# Library-matched metabolites in a cultured environmental isolate of Alternaria tenuissima

Alternaria tenuissima is a common saprophytic and plant-pathogenic mould. This strain was isolated from the environment in the Geneva region or Haute-Savoie and grown in culture. Its extract was profiled by reversed-phase liquid chromatography and high-resolution tandem mass spectrometry, and compounds were named by matching fragment spectra against reference libraries.

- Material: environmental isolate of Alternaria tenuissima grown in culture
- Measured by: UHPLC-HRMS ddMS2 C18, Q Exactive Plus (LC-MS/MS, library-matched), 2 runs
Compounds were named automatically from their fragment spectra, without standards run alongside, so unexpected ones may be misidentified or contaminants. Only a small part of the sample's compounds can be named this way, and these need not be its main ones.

| Compound | Runs found in |
| --- | --- |
| Guanine | 2/2 |
| Kynurenine | 2/2 |
| N-Acetyltryptophan | 2/2 |
| N,N'-Diacetylcadaverine | 1/2 |

The matches are mostly primary metabolites: a purine base, the tryptophan catabolite kynurenine with N-acetyltryptophan, and an acetylated diamine. Library matching names only a small fraction of what a fungal extract contains, so the absence of known Alternaria toxins from the list does not mean they were not produced.